Title: Bos taurus Peroxiredoxin-2 (PRDX2)

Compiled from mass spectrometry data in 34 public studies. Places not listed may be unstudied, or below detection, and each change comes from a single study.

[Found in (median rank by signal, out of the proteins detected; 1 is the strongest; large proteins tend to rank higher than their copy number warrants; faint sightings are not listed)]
corpus luteum; no. 48 of 1700 (1 study)
submandibular gland; no. 65 of 3100 (1 study)
oocytes; no. 32 of 700 (2 studies)
vitreous humor; no. 69 of 1200 (1 study)
anterior pituitary; no. 130 of 3800 (1 study)
granulosa cells; no. 180 of 4100 (1 study)
cumulus cells; no. 130 of 2100 (1 study)
testis; no. 200 of 4400 (1 study)
kidney; no. 220 of 5200 (1 study)
endometrial epithelial cells; no. 130 of 1700 (1 study)
blood serum; no. 82 of 400 (1 study)
cerebral cortex; no. 140 of 1200 (1 study)
8-12 cell embryo; no. 170 of 1600 (1 study)
skeletal muscle; no. 140 of 940 (1 study)
embryo; no. 200 of 1700 (1 study)
4-6 cell embryo; no. 190 of 1600 (1 study)
myoblasts; no. 330 of 4800 (1 study)
longissimus thoracis muscle; no. 120 of 600 (1 study)
blastocyst; no. 230 of 2200 (2 studies, 100 to 360)
foodcrust; no. 80 of 230 (1 study)
liver; no. 160 of 720 (1 study)
MDBK cells; no. 330 of 3100 (1 study)
rumen epithelium; no. 320 of 3000 (1 study)
MDBK cells (Bos taurus with Caprine alphaherpesvirus 1); no. 350 of 3100 (1 study)
rumen wall; no. 150 of 560 (1 study)
arcuate nucleus; no. 500 of 4300 (1 study)
milk somatic cells; no. 1000 of 1500 (1 study)

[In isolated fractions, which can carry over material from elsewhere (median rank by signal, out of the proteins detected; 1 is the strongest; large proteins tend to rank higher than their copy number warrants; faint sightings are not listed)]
vitreous humor, extracellular vesicles; no. 27 of 970 (1 study)
oviduct, decellularized extracellular matrix; no. 58 of 2500 (1 study)
ovarian cortex, decellularized extracellular matrix; no. 57 of 1900 (1 study)
ovarian medulla, decellularized extracellular matrix; no. 69 of 2200 (1 study)
endometrium, decellularized extracellular matrix; no. 75 of 1900 (1 study)
lens cortex, soluble fraction; no. 110 of 710 (1 study)
rod outer segments, membranes; no. 220 of 2900 (1 study)
bone, hydroxylamine extract; no. 86 of 410 (1 study)
uterine fluid, extracellular vesicles; no. 200 of 2100 (1 study)
lens cortex, insoluble fraction; no. 200 of 1200 (1 study)
fetal bovine serum, small extracellular vesicles; no. 180 of 800 (1 study)
bone, guanidine HCl extract; no. 160 of 620 (1 study)
blood serum, filter-retained particles; no. 220 of 1100 (1 study)
heart, mitochondria; no. 520 of 3500 (1 study)
seminal plasma, extracellular vesicles; no. 460 of 1800 (1 study)

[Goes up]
primary bovine myoblast lines derived from skeletal muscle and expanded in culture; conventional differentiation medium vs undifferentiated myoblasts in myoblast medium: 1.7× (n=2)

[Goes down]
small extracellular vesicles isolated by ultracentrifugation from foetal bovine serum; heat inactivation after EV depletion vs no heat inactivation: 2.5× (n=3)
small extracellular vesicles isolated by ultracentrifugation from foetal bovine serum; heat inactivation after EV depletion vs heat inactivation before EV depletion: 2.4× (n=3)

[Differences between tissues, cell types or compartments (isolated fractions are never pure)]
insoluble fraction of lens cortex fiber cells from bovine lenses; outer cortex region 1 vs outer cortex region 2: 1.5× lower (n=4)
insoluble fraction of lens cortex fiber cells from bovine lenses; outer cortex region 2 vs inner cortex: 1.8× lower (n=4)